Title: Macaca mulatta A-kinase anchoring protein 5 (AKAP5)

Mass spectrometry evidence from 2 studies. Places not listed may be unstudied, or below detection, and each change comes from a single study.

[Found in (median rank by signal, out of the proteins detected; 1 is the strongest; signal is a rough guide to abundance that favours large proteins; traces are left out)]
* frontal pole — rank 1100 of 6000 (1 study)
* superior temporal gyrus — rank 1700 of 6000 (1 study)
* supramarginal gyrus — rank 2400 of 6200 (1 study)
* hippocampus — rank 3200 of 5800 (1 study)
* hypothalamus — rank 3600 of 6100 (1 study)

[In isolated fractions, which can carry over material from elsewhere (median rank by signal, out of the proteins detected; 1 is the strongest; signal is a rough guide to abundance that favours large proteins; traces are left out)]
* prefrontal cortex, heat-stable fraction — rank 210 of 1200 (1 study)